Gsk3a Glycogen synthase kinase-3 alpha, Mus musculus

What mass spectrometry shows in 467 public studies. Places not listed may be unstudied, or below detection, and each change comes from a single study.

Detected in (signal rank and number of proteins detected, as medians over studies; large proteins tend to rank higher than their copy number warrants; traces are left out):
* reticulocytes: #500 of 2000 (1 study)
* cultured hippocampal neurons: #760 of 4400 (1 study)
* nucleus accumbens: #960 of 5400 (1 study)
* primary neurons: #1300 of 9200 (1 study)
* dentate gyrus: #970 of 4700 (1 study)
* sperm: #960 of 4200 (3 studies, 830 to 1100)
* round spermatids: #1200 of 6100 (2 studies, 1100 to 1300)
* midbrain: #1100 of 5100 (1 study)
* frontal cortex: #1000 of 4200 (3 studies, 910 to 2500)
* hippocampal neurons: #1400 of 8000 (1 study)
* thoracic aorta: #1500 of 7900 (1 study)
* cortex: #1200 of 4200 (3 studies, 1200 to 1300)
* corpus callosum: #1400 of 5100 (2 studies, 1300 to 1400)
* striatum: #1400 of 5400 (8 studies, middle half 1000 to 2200)
* hippocampus: #1300 of 4400 (39 studies, middle half 1100 to 1600)
* olfactory bulb: #1200 of 3600 (3 studies, 480 to 2600)
* lens fiber cells: #970 of 2300 (1 study)
* embryo head: #1700 of 7400 (1 study)
* induced regulatory T cells: #1300 of 3800 (1 study)
* cerebral cortex: #1500 of 4800 (12 studies, middle half 1200 to 1700)
* testis: #1600 of 5200 (9 studies, middle half 1300 to 1800)
* hippocampal graft (Homo sapiens with Mus musculus): #2000 of 7600 (1 study)
* lung adenocarcinoma cells: #1700 of 5500 (1 study)
* peripheral nerve: #1200 of 2900 (1 study)
* prefrontal cortex: #1800 of 5600 (4 studies, 1100 to 2800)
* natural killer cells: #1600 of 4600 (1 study)
* glomeruli: #2400 of 9700 (1 study)
* cortical neurons (Mus musculus with West Nile virus): #1700 of 4800 (1 study)
* pancreatic epithelial cells: #1800 of 5400 (1 study)
* brain: #1700 of 4400 (42 studies, middle half 1300 to 2200)
* soleus muscle: #1800 of 5000 (2 studies, 1400 to 2200)
* kidney tubules: #2000 of 6100 (2 studies, 1800 to 2200)
* forebrain excitatory neurons: #1700 of 4700 (1 study)
* cortical neurons: #1900 of 5200 (8 studies, middle half 1500 to 2100)
* brainstem: #1800 of 5000 (2 studies, 1500 to 2100)
* mixed forebrain culture: #1500 of 3300 (1 study)
* activated splenocytes: #1900 of 5000 (1 study)
* hypothalamus: #1900 of 5000 (6 studies, 1000 to 2900)
* cerebellum: #1600 of 3600 (11 studies, middle half 1500 to 2000)
* motor cortex: #1200 of 2100 (1 study)
* cortico-hippocampal neurons: #1700 of 3800 (1 study)
* neural retina: #2200 of 6200 (2 studies, 1900 to 2400)
* mini-oocytes: #2100 of 6000 (1 study)
* spermatocytes: #2300 of 7000 (1 study)
* spinal cord: #1600 of 3300 (5 studies, 1000 to 2400)
* cancer-associated fibroblasts: #2100 of 5500 (1 study)
* embryonic cerebral cortex: #2200 of 6200 (2 studies, 1600 to 2800)
* E0771 cells: #2200 of 6000 (1 study)
* activated CD4+ T cells: #1900 of 4600 (2 studies, 1900 to 2000)
* podocytes: #2100 of 5500 (2 studies, 1800 to 2400)
* medial prefrontal cortex: #1400 of 2400 (1 study)
* lung neutrophils: #1900 of 4200 (1 study)
* pancreatic cancer organoids: #2100 of 5100 (1 study)
* thalamus: #2800 of 8800 (1 study)
* calvarial osteoblasts: #2100 of 4800 (1 study)
* cardiac outflow tract: #2400 of 6200 (1 study)
* B cells: #2300 of 6000 (3 studies, 2200 to 2800)
* thymus: #2700 of 7800 (3 studies, 1900 to 3500)
* nucleus pulposus: #2000 of 4300 (1 study)
* neuroblastoma tumor: #2800 of 8200 (2 studies)
* cytotoxic T cells: #2500 of 6600 (5 studies, 1800 to 3300)
* pancreatic islets: #2900 of 8400 (3 studies, 2900 to 3300)
* skeletal muscle: #2000 of 4200 (6 studies, 1500 to 4400)
* activated B cells: #2800 of 7800 (2 studies, 2700 to 2900)
* bone marrow neutrophils: #2100 of 4200 (1 study)
* spermatogonia: #2500 of 5900 (2 studies)
* immortalized bone marrow-derived macrophages: #2300 of 5100 (3 studies, 2100 to 2800)
* IMG microglial cells: #2900 of 7700 (2 studies, 2800 to 3000)
* left ventricle: #2300 of 4800 (5 studies, 1400 to 2600)
* spinal cord macrophages: #3000 of 8400 (1 study)
* retina: #2200 of 4600 (8 studies, middle half 1800 to 2800)
* colon (Mus musculus with Citrobacter rodentium): #2300 of 4700 (1 study)
* cardiomyocytes: #2500 of 5800 (2 studies, 2000 to 3100)
* sciatic nerve: #1900 of 3300 (3 studies, 1400 to 2700)
* microglia: #2800 of 7000 (5 studies, 2500 to 5300)
* heart left ventricle: #2400 of 5000 (3 studies, 1900 to 3000)
* ventral tegmental area: #1900 of 3200 (1 study)
* aortic root: #1700 of 2400 (1 study)
* C2C12 cells: #2600 of 6100 (2 studies, 2100 to 3100)
* heart: #2300 of 4600 (18 studies, middle half 1900 to 3000)
* T cells: #2800 of 6800 (2 studies, 2400 to 3200)
* B16-F10 cells: #2900 of 7400 (1 study)
* retinal progenitor cells: #2300 of 4700 (1 study)
* muscle: #2000 of 3500 (2 studies, 1900 to 2100)
* MutuDC cells: #2800 of 6400 (1 study)
* right ventricle: #2400 of 4900 (3 studies, 2300 to 2500)
* cultured microglia: #2900 of 7000 (1 study)
* anterior presomitic mesoderm: #3000 of 7500 (1 study)
* hippocampal CA pyramidal cell layer: #2100 of 3800 (1 study)
* glomerulus: #2800 of 6300 (3 studies, 1500 to 3500)
* right atrium: #2600 of 5500 (2 studies, 2200 to 3000)
* naive CD8+ T cells: #2400 of 4700 (2 studies, 2300 to 2600)
* lung tumor: #2400 of 4400 (1 study)
* heart infarct border zone: #1900 of 2900 (1 study)
* aorta: #2400 of 4600 (2 studies, 2200 to 2700)
* somites: #3100 of 7500 (1 study)
* spleen: #2900 of 6600 (11 studies, middle half 2400 to 3200)
* CD4+ T cells: #3100 of 7100 (7 studies, 2000 to 4500)
* gastrocnemius muscle: #2500 of 4700 (2 studies, 2200 to 2800)
* pancreas: #3100 of 7400 (2 studies, 2800 to 3400)
* Pfa1 cells: #2300 of 4100 (1 study)
* lung: #3000 of 6500 (12 studies, middle half 2400 to 3300)
* Th2 cells: #3100 of 7200 (2 studies, 2200 to 4000)
* left atrium: #2700 of 5300 (2 studies, 2200 to 3200)
* CD8+ T cells: #3000 of 6700 (12 studies, middle half 2800 to 3200)
* Ba/F3 cells: #2800 of 5700 (1 study)
* full-grown oocytes: #2400 of 4200 (1 study)
* posterior presomitic mesoderm: #3200 of 7400 (1 study)
* embryonic fibroblasts: #3000 of 6500 (18 studies, middle half 2600 to 3500)
* adipose tissue: #3000 of 6500 (1 study)
* inhibitory forebrain neurons: #2300 of 3800 (1 study)
* blood myeloid cells: #2900 of 6000 (1 study)
* muscle stem cells: #2900 of 5900 (2 studies, 2500 to 3300)
* granulosa cells: #2200 of 3200 (1 study)
* bone marrow-derived macrophages: #3000 of 6300 (6 studies, 2200 to 3700)
* cortical cultures (Mus musculus with Human alphaherpesvirus 1): #2400 of 4100 (1 study)
* visceral adipose tissue: #3600 of 8700 (1 study)
* blood progenitor cells: #3500 of 8300 (1 study)
* alveolar macrophages: #2500 of 4000 (1 study)
* splenic red pulp macrophages: #3100 of 6400 (1 study)
* J774A.1 cells: #3000 of 5900 (1 study)
* spleen B cells: #3000 of 5900 (2 studies, 2500 to 3400)
* tenocytes: #3100 of 6200 (1 study)
* cortical cultures: #2500 of 4200 (1 study)
* brown adipose tissue: #2800 of 5300 (6 studies, 2100 to 4100)
* hematopoietic progenitor cells: #3200 of 6600 (1 study)
* neural progenitor cells: #2700 of 4600 (2 studies, 1600 to 3700)
* subcutaneous adipose tissue: #3600 of 8700 (1 study)
* MEF cells: #2800 of 5100 (1 study)
* leukemia stem cells: #3000 of 6100 (2 studies, 1800 to 4300)
* marginal zone B cells: #2700 of 4900 (1 study)
* splenic marginal zone B cells: #2800 of 4900 (1 study)
* head: #3000 of 5800 (1 study)
* brain endothelial cells: #3200 of 6400 (2 studies, 2900 to 3500)
* colon epithelial cells: #3300 of 6800 (3 studies, 2300 to 3600)
* liver endothelial cells: #2600 of 4100 (1 study)
* RAW264.7 cells: #3000 of 5700 (2 studies, 2700 to 3400)
* kidney: #3200 of 6300 (12 studies, middle half 2700 to 3800)
* glomerular endothelial cells: #2600 of 4000 (1 study)
* forebrain: #2800 of 4700 (2 studies, 990 to 4600)
* NCU10K cells: #2500 of 3600 (1 study)
* peritoneal macrophages: #3400 of 6800 (1 study)
* lineage-negative bone marrow cells: #2600 of 4000 (1 study)
* pericytes: #2900 of 5000 (1 study)
* γδT17 cells: #3200 of 6100 (1 study)
* bone marrow: #3600 of 7600 (2 studies, 2900 to 4400)
* embryonic stem cells: #3000 of 5300 (17 studies, middle half 2800 to 3600)
* bone marrow monocytes: #2700 of 4100 (1 study)
* preCFU-E bone marrow progenitors: #2800 of 4400 (1 study)
* C2C12 myotubes: #2600 of 3800 (3 studies, 2500 to 4900)
* CGR8 cells: #3300 of 6000 (1 study)
* AML12 cells: #2700 of 4100 (1 study)
* embryo: #3200 of 5700 (1 study)
* stomach: #3700 of 7700 (3 studies, 3200 to 3900)
* bEnd.3 cells: #3100 of 5300 (2 studies, 2900 to 3300)
* immortalized macrophages: #3000 of 4900 (1 study)
* ileum: #3300 of 6100 (1 study)
* preMegE bone marrow progenitors: #2800 of 4200 (1 study)
* distal colon: #3300 of 6000 (1 study)
* iKras PDAC cells: #3100 of 5100 (1 study)
* proximal colon: #3300 of 5900 (1 study)
* hepatoma cells: #4000 of 8600 (1 study)
* small cell lung cancer cells: #3300 of 5700 (1 study)
* naive CD4+ T cells: #2900 of 4500 (1 study)
* BV-2 cells: #3500 of 6200 (3 studies, 2600 to 3900)
* primary myoblasts: #3400 of 6000 (1 study)
* liver: #3600 of 6400 (21 studies, middle half 3100 to 4200)
* intestinal epithelial cells: #3800 of 7300 (1 study)
* gastric epithelial cells: #3000 of 4400 (1 study)
* kidney glomerulus: #4200 of 8800 (1 study)
* LM3 cells: #3400 of 5800 (1 study)
* liver sinusoidal endothelial cells: #3700 of 6500 (1 study)
* B16 cells: #3400 of 5600 (1 study)
* intestine: #4100 of 8000 (1 study)
* spinal cord neural stem cells: #3400 of 5400 (1 study)
* small intestine: #3900 of 6900 (1 study)
* large intestine: #4000 of 7300 (1 study)
* pancreatic cancer cells: #4000 of 7100 (1 study)
* Hepa 1-6 cells: #3700 of 6100 (2 studies, 3000 to 4400)
* NIH-3T3 cells: #3900 of 6800 (3 studies, 3600 to 4500)
* colon: #4300 of 8200 (4 studies, 1900 to 4700)
* gonadal white adipocytes: #4200 of 7600 (1 study)
* neocortex: #3400 of 5100 (1 study)
* preosteoclasts: #3600 of 5600 (1 study)
* cortical astrocytes: #4000 of 6500 (1 study)
* gastruloids: #3500 of 5000 (1 study)
* BMA3.1A7 cells: #3700 of 5500 (1 study)
* fibroblasts: #4500 of 7900 (1 study)
* NSC-34 cells: #4000 of 6300 (1 study)
* diaphragm: #4000 of 6100 (1 study)
* spinal cord stem cell cultures: #4600 of 7700 (1 study)
* lung fibroblasts: #4400 of 7100 (1 study)
* gonadal adipose tissue: #4200 of 6400 (1 study)
* colon epithelium (Mus musculus with Citrobacter rodentium): #4300 of 6300 (1 study)
* pluripotent stem cells: #4600 of 7000 (1 study)
* ovary: #4600 of 6900 (2 studies, 4000 to 5300)
* lymph node T cells: #4800 of 7000 (1 study)
* MIN6 cells: #5300 of 8300 (1 study)
* ML-1 cells: #4900 of 7000 (1 study)

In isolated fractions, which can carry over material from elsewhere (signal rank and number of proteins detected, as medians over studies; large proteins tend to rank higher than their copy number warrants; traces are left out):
* cortical neuron neurites, neurites: #520 of 4500 (1 study)
* hippocampus, cytosol: #1000 of 7800 (1 study)
* frontal cortex, synaptosomes: #690 of 3000 (1 study)
* cerebral cortex, cytosol: #1200 of 8200 (1 study)
* striatum, synaptic membranes: #890 of 3000 (1 study)
* cerebral cortex, synaptosomes: #1500 of 8100 (1 study)
* cortical neuron soma, soma: #1300 of 5800 (1 study)
* hippocampus, synaptosomes: #1400 of 6600 (2 studies, 1300 to 1500)
* gastrocnemius muscle, soluble fraction: #1200 of 4300 (1 study)
* bone marrow, cytoplasm: #1900 of 7300 (1 study)
* C2C12 cells, cytoplasm: #1800 of 6900 (1 study)
* brain microvessels, microvascular fragments: #2200 of 9100 (1 study)
* striatum, synaptosomes: #2300 of 7800 (1 study)

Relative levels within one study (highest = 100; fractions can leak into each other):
* brain 100, kidney 25, liver 15
* brain 100, kidney 38, liver 31
* brain 100, bone marrow 33, spleen 33, lung 31, down to kidney 15

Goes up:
* 24 h of epiblast-like cell induction vs untreated — mouse embryonic stem cells (E14TG2a) differentiated towards epiblast-like cells — 1.6x (n=4)
* 48 h of epiblast-like cell induction vs untreated — mouse embryonic stem cells (E14TG2a) differentiated towards epiblast-like cells — 1.8x (n=4)
* 72 h of epiblast-like cell induction vs untreated — mouse embryonic stem cells (E14TG2a) differentiated towards epiblast-like cells — 1.6x (n=4)
* serum/LIF steady state vs 2iL ground state — mouse E14Tg2a embryonic stem cells — 2.1x (n=3)
* epiblast-like stem cells (72 h) vs 2iL ground state — mouse E14Tg2a embryonic stem cells — 2x (n=3)
* 2iL to serum/LIF for 1 day vs 2iL — mouse E14Tg2a embryonic stem cells — 1.8x (n=3)
* 2iL to serum/LIF for 3 days vs 2iL — mouse E14Tg2a embryonic stem cells — 2x (n=3)
* 2iL to serum/LIF for 7 days vs 2iL — mouse E14Tg2a embryonic stem cells — 1.7x (n=3)
* epiblast-like cells (48 h differentiation) vs naive embryonic stem cells, both wild type — epiblast-like cells differentiated for 48 h from mouse J1 embryonic stem cells vs naive mouse J1 embryonic stem cells cultured in 2i/LIF — 1.6x (n=3)
* differentiated enterocyte-like state (Wnt inhibition with IWP-2) vs crypt-like state (Wnt stimulation with CHIR99021) — mini-gut organoids grown from mouse Lgr5+ intestinal stem cells in Matrigel — 1.9x (n=3)
* differentiated (Wnt inhibition, IWP-2) vs crypt-like (Wnt stimulation, CHIR99021) — mini-gut organoids grown in Matrigel from mouse Lgr5+ intestinal stem cells — 2x (n=3)
* ethanol vs untreated, in wild-type cells — mouse kidney medullary (KM) cells — quantified only in WT EtOH (n=3)
* advanced NASH (fibrotic) vs normal — liver of mice — 1.6x (n=8)
* hepatocyte-specific Atg7 knockout vs control — cytoplasmic fraction of livers from 3-month-old C57BL/6 mice — 1.9x
* hepatocyte Atg7 knockout with p62 S351A vs control — cytoplasmic fraction of livers from 3-month-old C57BL/6 mice — 2.4x
* IgE, IL-4 and IL-33 vs untreated — cultured primary mouse mast cells — 1.8x (n=4)
* 4F mini-oocytes (day 21) vs in vivo fully grown oocytes — oocyte-like cells (mini-oocytes) induced in culture from mouse embryonic stem cells vs fully grown oocytes collected from ovaries of mice — 1.8x (n=3)
* 8F mini-oocytes (day 21) vs in vivo fully grown oocytes — oocyte-like cells (mini-oocytes) induced in culture from mouse embryonic stem cells vs fully grown oocytes collected from ovaries of mice — 2x (n=3)
* anoxia vs normoxia, both in stiff collagen matrix — NIH 3T3 mouse fibroblasts embedded in 3D collagen type I matrices — 2.8x (n=3)

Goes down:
* FOXO inhibitor vs none, both under mTOR inhibitor for 2 days — single pre-implantation mouse embryos — 1.7x (n=5)
* wild-type C. rodentium-attached cells (6 dpi) vs uninfected — EpCAM+ colonic epithelial cells sorted from distal colon of C57BL/6 mice — 1.5x (n=3)
* CRM12 C. rodentium-attached cells (6 dpi) vs uninfected — EpCAM+ colonic epithelial cells sorted from distal colon of C57BL/6 mice — 1.6x (n=3)
* CYLD-deficient vs wild-type, day 4 of reprogramming — mouse embryonic fibroblasts and early iPSC colonies during reprogramming with Yamanaka factors — 1.6x (n=3)
* 2i + LIF medium vs serum + LIF medium — 46C mouse embryonic stem cells — 1.8x (n=2)
* AAV wild-type Rbm20 vs PBS, in wild-type mice — hearts of mice — 1.6x (n=4)
* glutamatergic neuron-specific Fbxo7 knockout vs wild type — synaptic membrane fraction from striatum of mice — 1.5x (n=3)
* human aromatase overexpression (AROM+) vs wild type — testis of 11-month-old male mice — 1.7x (n=3)
* NHWD870 (4 mg/kg, 3 weeks) vs untreated — testis of six-week-old male C57 mice — 1.3x (n=3)

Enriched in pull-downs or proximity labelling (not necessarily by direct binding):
* microcystin-LR beads vs empty beads, double knockout cells — microcystin-LR bead pull-downs from mouse embryonic fibroblasts — 4.3x (n=3)
* APEX2 labeling vs APEX2-negative control — streptavidin pull-downs from medial forebrain bundle of adult mice with APEX2 expressed in dopaminergic neurons — quantified only in MFB APEX2 (n=4)
* TMEM192-3xHA anti-HA LysoIP vs untagged background, cells expressing human APOE3 — anti-HA lysosome immunoprecipitates from mouse Neuro-2a neuroblastoma cells — 590x (n=3)
* APEX2 labeling vs APEX2-negative control — streptavidin pull-downs from striatum of adult mice with APEX2 expressed in dopaminergic neurons — quantified only in Str APEX2 (n=4)
* APEX2 labeling vs APEX2-negative control — streptavidin pull-downs from ventral midbrain of adult mice with APEX2 expressed in dopaminergic neurons — quantified only in VM APEX2 (n=4)

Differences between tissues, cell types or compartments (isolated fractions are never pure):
* MoVes vs small EVs — extracellular vesicles from mouse 4T1 breast cancer cells — 3.3x lower (n=3)
* isolated brain endothelial cells vs full brain tissue — Mus musculus — 5.1x lower (n=4)
* cerebellum vs hippocampus, males — Mus musculus synaptic membranes — 1.5x lower (n=4)
* cerebellum vs frontal cortex — Mus musculus — 1.7x lower (n=8)
* kidney vs brain — Mus musculus — 4.1x lower (n=2)
* kidney vs brain — Mus musculus — 2.7x lower (n=2)
* kidney vs liver, ZT4 — Mus musculus nuclear extract — 2.2x higher (n=3)
* kidney vs liver, ZT7 — Mus musculus nuclear extract — 2.6x higher (n=3)
* kidney vs liver, ZT10 — Mus musculus nuclear extract — 1.9x higher (n=3)
* liver vs brain — Mus musculus — 6.5x lower (n=2)
* liver vs brain — Mus musculus — 3.2x lower (n=2)
* lung vs liver, ZT7 — Mus musculus nuclear extract — 2.5x higher (n=3)
* lung vs liver, ZT10 — Mus musculus nuclear extract — 2x higher (n=3)
* nucleus vs whole cell input — mouse neural stem cells — 1.7x lower (n=4)
* nucleus vs cytosol — mouse neural stem cells — 2x lower (n=4)
* thymus vs spleen — Mus musculus — 1.6x higher (n=3)

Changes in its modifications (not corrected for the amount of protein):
* S14 phosphorylation (Q2NL51): TNF vs untreated, both insulin-stimulated — mouse 3T3-L1 adipocytes differentiated in culture — 19x lower (n=4)
* S2 phosphorylation (Q2NL51): TNF vs untreated, both insulin-stimulated — mouse 3T3-L1 adipocytes differentiated in culture — 2.2x lower (n=4)
* S2 phosphorylation (Q2NL51): TNF vs untreated, both unstimulated — mouse 3T3-L1 adipocytes differentiated in culture — 3x lower (n=4)
* S2 phosphorylation (Q2NL51): ErbB2 knock-in with ERRα knockout vs wild type — hearts of 15-week-old male FVB mice — 9.9x lower (n=5)
* S21 phosphorylation (Q2NL51): insulin (100 nM, 10 min) vs no insulin, in control cells — mouse 3T3-L1 adipocytes differentiated in culture — 6.9x higher (n=6)
* S21 phosphorylation (Q2NL51): insulin (100 nM, 10 min) vs no insulin, in dexamethasone-treated cells — mouse 3T3-L1 adipocytes differentiated in culture — 4.7x higher (n=4)
* S21 phosphorylation (Q2NL51): insulin (100 nM, 10 min) vs no insulin, in TNF-treated cells — mouse 3T3-L1 adipocytes differentiated in culture — 9.3x higher (n=4)
* S21 phosphorylation (Q2NL51): insulin (100 nM, 10 min) vs no insulin, in MPQ-treated cells — mouse 3T3-L1 adipocytes differentiated in culture — 7.2x higher (n=4); this study has 4 more such comparisons
* S21 phosphorylation (Q2NL51): JAK2 V617F vs wild-type JAK2, both untreated — mouse Ba/F3 pro-B cells expressing JAK2 — 3.8x higher (n=4)
* S21 phosphorylation (Q2NL51): EPO vs untreated, wild-type JAK2 — mouse Ba/F3 pro-B cells expressing JAK2 — 3.7x higher (n=4)
* S21 phosphorylation (Q2NL51): HBSS starvation (1 h) vs fed DMEM, in ULK1-re-expressing cells — ULK1/ULK2 double knockout mouse embryonic fibroblasts — 2.9x lower (n=5)
* S41 phosphorylation (Q2NL51): TNF vs untreated, both insulin-stimulated — mouse 3T3-L1 adipocytes differentiated in culture — 3.3x lower (n=4)
* S41 phosphorylation (Q2NL51): antimycin A vs untreated, both insulin-stimulated — mouse 3T3-L1 adipocytes differentiated in culture — 2x lower (n=4)
* S41 phosphorylation (Q2NL51): pilocarpine-induced status epilepticus vs mock treatment, both 4 h after, diazepam given to both — hippocampus of adult male C57BL/6N mice — 1.4x lower (n=4)
* S41 phosphorylation (Q2NL51): pilocarpine-induced status epilepticus vs mock treatment, both 24 h after, diazepam given to both — hippocampus of adult male C57BL/6N mice — 1.4x lower (n=4)
* Y279 phosphorylation (Q2NL51): dexamethasone vs untreated, both insulin-stimulated — mouse 3T3-L1 adipocytes differentiated in culture — 1.5x lower (n=4)
* Y279 phosphorylation (Q2NL51): TNF vs untreated, both insulin-stimulated — mouse 3T3-L1 adipocytes differentiated in culture — 1.9x lower (n=4)
* Y279 phosphorylation (Q2NL51): dexamethasone vs untreated, both unstimulated — mouse 3T3-L1 adipocytes differentiated in culture — 1.8x lower (n=4)
* Y279 phosphorylation (Q2NL51): TNF vs untreated, both unstimulated — mouse 3T3-L1 adipocytes differentiated in culture — 2.7x lower (n=4)
* Y279 phosphorylation (Q2NL51): P301S (PS19) tauopathy model vs wild type — brain (anterior left hemisphere) of mice — 1.6x higher (n=4)